**CDK1 Cell division cycle 2, Sus scrofa [C0SW08]**

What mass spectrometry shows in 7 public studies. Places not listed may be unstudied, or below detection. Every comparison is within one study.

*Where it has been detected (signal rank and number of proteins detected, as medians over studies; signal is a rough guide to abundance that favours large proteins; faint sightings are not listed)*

• granulosa cells; no. 180 of 3100 (1 study)
• IPEC-J2 cells; no. 520 of 2000 (1 study)
• IPEC-J2 cells (Sus scrofa with Salmonella enterica); no. 540 of 2100 (1 study)
• anterior pituitary cells; no. 980 of 6400 (1 study)
• pancreatic ductal organoids; no. 1400 of 8300 (1 study)
• oocytes; no. 1100 of 1700 (1 study)
• liver; no. 2400 of 5600 (1 study)
• pancreas; no. 2800 of 6000 (1 study)

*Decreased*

• born to hyperglycemic mothers vs born to normoglycemic mothers, in liver of 3-day-old wild-type piglets: 2.2× (n=9)